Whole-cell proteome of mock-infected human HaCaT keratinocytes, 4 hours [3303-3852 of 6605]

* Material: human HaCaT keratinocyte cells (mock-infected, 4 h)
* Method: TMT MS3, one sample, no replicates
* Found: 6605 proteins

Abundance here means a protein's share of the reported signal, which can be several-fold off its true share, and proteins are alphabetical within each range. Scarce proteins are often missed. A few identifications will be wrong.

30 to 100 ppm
* AAAS
* AASDHPPT
* ABCB10
* ABRACL
* ACADSB
* ACOT11
* ACSF2
* ACSL1
* ACSS2
* ADAT1
* ADGRG1
* ADNP2
* ADO
* AGFG1
* AGO3
* AKAP17A
* ALDH16A1
* ALKBH5
* ANAPC5
* ANXA9
* AP4E1
* ARHGAP11A
* ARHGEF16
* ARID4B
* ARL2
* ARL8B
* ARMH3
* ARPIN
* ARRB1
* ARRDC1
* ASAH1
* ASAP2
* ASCC1
* ASCC2
* ATAD3A
* ATOX1
* ATP6AP1
* ATP6V0D1
* ATP6V1B2
* ATR
* ATRIP
* BABAM1
* BABAM2
* BCAT1
* BCOR
* BICD1
* BLMH
* BNIP1
* BPHL
* BRAT1
* BRCA2
* BRD7
* BRD8
* C1orf198
* C3orf38
* CALML3
* CAMK2D
* CAMSAP3
* CANT1
* CASKIN2
* CASP8
* CASP8AP2
* CBS
* CCDC12
* CCDC14
* CCDC25
* CCDC50
* CCDC85C
* CCDC91
* CCNH
* CD46
* CDC123
* CDC25B
* CDC42BPA
* CDC42BPG
* CDK5RAP1
* CEMIP2
* CENPK
* CENPU
* CENPV
* CEP41
* CEP97
* CHD6
* CHML
* CHMP1B
* CHP1
* CLEC16A
* CMIP
* CNOT9
* COL7A1
* CORO1A
* COX7A2L
* CPS1
* CRELD2
* CRTC2
* CRYZL1
* CSNK1G3
* CTBP1
* CTDP1
* CTPS2
* CTSB
* CTSC
* CXorf38
* DAP
* DCBLD2
* DCPS
* DCTN3
* DCTN4
* DCTN5
* DCTPP1
* DCUN1D1
* DDAH2
* DDHD2
* DDI2
* DEF6
* DENND4A
* DHCR24
* DHODH
* DHPS
* DLGAP4
* DMXL1
* DNAJB6
* DNAJC1
* DNTTIP1
* DTD1
* DTWD1
* DUOX1
* DUOXA1
* DUS1L
* DUSP3
* DVL2
* ECI1
* EEF1E1
* EFNB1
* EFNB2
* EGLN1
* EIF2B5
* EIF4EBP1
* ELF1
* ELP4
* EMC3
* EMG1
* ENDOD1
* EP300
* ERBB2
* ERCC4
* ERMP1
* EXOSC1
* EYA3
* FAM177A1
* FAM210A
* FAS
* FBLIM1
* FCHO2
* FIGNL1
* FN3KRP
* FNBP1L
* FNDC3B
* FPGS
* FRMD8
* FSAF1
* FTH1
* FUT8
* GABPA
* GALM
* GAN
* GATB
* GATC
* GBA1
* GINS2
* GIPC1
* GLRX5
* GLTP
* GMEB2
* GMPR2
* GNA13
* GNAI2
* GNB1
* GOLPH3
* GON4L
* GPATCH11
* GRHPR
* GSDMD
* GSTM3
* H1-1
* H2AZ1
* HASPIN
* HAUS1
* HAUS8
* HDGFL3
* HDHD5
* HELZ2
* HINT2
* HMGA2
* HMGN3
* HPCAL1
* HSBP1
* HTT
* IFI30
* IFT172
* IFT80
* IMPA1
* IMUP
* INO80
* INPP1
* INTS13
* INTS6
* INTS8
* IPO11
* IPPK
* IRGQ
* ISOC1
* ITGB5
* ITGB6
* KDM5A
* KDM5C
* KIAA1143
* KIF16B
* KIF18B
* KIF22
* KIFAP3
* KLF5
* KLHDC4
* KLHL11
* LCOR
* LDLRAP1
* LIMCH1
* LNPK
* LPCAT1
* LRIF1
* LRRC42
* LRRC8A
* LRRC8D
* LSM12
* LSM14A
* MAGOHB
* MALT1
* MAML1
* MAPK14
* MAPK8
* MAPKAPK3
* MAPRE3
* MAVS
* MBD3
* MCCC1
* MCU
* MDK
* MED13L
* MED15
* MED17
* MED6
* MELK
* MELTF
* MEN1
* MET
* METTL14
* METTL5
* MGAT1
* MICAL2
* MIF
* MKRN2
* MLF2
* MMAB
* MMTAG2
* MNAT1
* MPHOSPH8
* MRPL14
* MRPL18
* MRPL20
* MRPL28
* MRPS2
* MRPS30
* MRPS34
* MRPS35
* MRPS5
* MRPS6
* MSI2
* MST1R
* MT2A
* MTA3
* MTERF3
* MTERF4
* MTIF2
* MTMR1
* MTMR2
* MUL1
* NAGK
* NAV1
* NCLN
* NDE1
* NDUFA4
* NDUFA6
* NDUFAF2
* NELFCD
* NFKBIE
* NFX1
* NKTR
* NOL7
* NOP10
* NPM3
* NRAS
* NRBP1
* NRDE2
* NSUN6
* NTHL1
* NUP210
* NUP35
* NUP42
* NUP43
* OCIAD1
* OIP5
* OS9
* OSBPL10
* OSBPL1A
* OSGEP
* PAFAH1B2
* PAK4
* PAK6
* PANK4
* PCCB
* PCYT2
* PDCD10
* PDCD4
* PDCL3
* PDE5A
* PDZD8
* PEX11B
* PEX19
* PGRMC1
* PHACTR4
* PHC2
* PHF21A
* PHF5A
* PHLPP1
* PI4K2A
* PI4KB
* PIAS1
* PIBF1
* PIK3R2
* PINX1
* PLEK2
* PLEKHA5
* PNISR
* PNPO
* POGLUT2
* POLDIP2
* POLR2C
* POLR2G
* PPP3CA
* PPT1
* PQBP1
* PRAG1
* PRKACA
* PRKAR1A
* PROSER2
* PRR12
* PSMG1
* PSPH
* PTGR2
* PTPN2
* PUM2
* PUS1
* PUS7L
* PWP1
* PYCR3
* PYM1
* QDPR
* QTRT2
* RAB10
* RAB5IF
* RABGAP1L
* RAI14
* RALGAPB
* RBBP4
* RBBP8
* RBM3
* RBMS1
* RDH13
* REL
* RFK
* RGS10
* RIC8A
* RICTOR
* RMI1
* RNASEL
* RNF169
* RNF25
* RNGTT
* RNMT
* RNPS1
* RPA2
* RPIA
* RPP40
* RPS19BP1
* RPS6KA5
* RRAS2
* RRP9
* RSRC2
* SARS2
* SCARB2
* SCPEP1
* SEC24A
* SELENOS
* SEMA3A
* SEMA3D
* SENP3
* SETD1B
* SGF29
* SHCBP1
* SIRT5
* SKA1
* SLC1A5
* SLC25A10
* SLC25A6
* SLC38A10
* SLC39A10
* SLC39A14
* SLC7A1
* SLC7A5
* SMAP2
* SMARCAD1
* SMG5
* SMG7
* SMIM12
* SMN1
* SMPD4
* SNAP23
* SNAPC1
* SNAPC4
* SNAPIN
* SNF8
* SNIP1
* SNRNP40
* SNRPB2
* SNRPF
* SNU13
* SNUPN
* SNX17
* SNX33
* SOD2
* SOS1
* SOX13
* SPAST
* SPC24
* SPCS3
* SPOUT1
* SPRYD3
* SRC
* SRGAP2
* SRPK2
* SSR4
* SSU72
* STAG1
* STAU2
* STK38
* STRN4
* SUDS3
* SUMF2
* SUMO2
* SYNJ1
* SYNJ2
* SYTL4
* TAB2
* TACO1
* TAP1
* TBC1D2B
* TBC1D4
* TBC1D9B
* TBCC
* TCEAL4
* TCF25
* TDP1
* TECR
* TELO2
* TEX30
* TFAP4
* THOC3
* TICRR
* TIMM8A
* TIMP3
* TINF2
* TIPIN
* TLE3
* TMA16
* TMEM115
* TMOD1
* TNK1
* TOMM6
* TP53I3
* TPMT
* TRAF7
* TRAPPC11
* TRAPPC13
* TRAPPC5
* TRIM26
* TRIP13
* TRIR
* TRMT13
* TRMT2A
* TRNT1
* TSC22D1
* TSPYL1
* TSR3
* TST
* TTF1
* TTI1
* TUFT1
* UBA52
* UBE2K
* UBQLN2
* UEVLD
* UFC1
* UNC5B
* UPP1
* UQCRH
* URI1
* USP1
* USP16
* USP48
* VAMP8
* VANGL1
* VIRMA
* VPS26B
* VPS29
* VPS35L
* VPS41
* WASHC3
* WDR26
* WDR4
* WDR48
* WDR76
* WDR77
* XPNPEP3
* XPO4
* ZC3H7A
* ZCCHC3
* ZDHHC13
* ZFHX3
* ZFYVE19
* ZHX1
* ZMIZ1
* ZMYM1
* ZMYM3
* ZMYND11
* ZNF148
* ZNF516
* ZNF574
* ZNF706
* ZNHIT3
* ZWILCH